**Fam217b – Family with sequence similarity 217, member B, Mus musculus [A2AJW5]**

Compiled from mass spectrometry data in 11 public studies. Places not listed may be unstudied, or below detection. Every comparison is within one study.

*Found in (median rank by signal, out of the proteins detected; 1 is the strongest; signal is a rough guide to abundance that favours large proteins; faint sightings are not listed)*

cortex  #2500 of 6700 (1 study)
hippocampus  #3500 of 7100 (2 studies, 2600 to 4400)
cerebral cortex  #4200 of 7200 (3 studies, 3400 to 5400)
thalamus  #4700 of 8800 (1 study)
brain  #4700 of 8000 (4 studies, 4400 to 5500)
liver  #6900 of 11000 (1 study)
kidney  #7000 of 11000 (1 study)

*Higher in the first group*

4 weeks vs 1 week of age [brain of C57BL/6J mice]: 2.4-fold (n=9)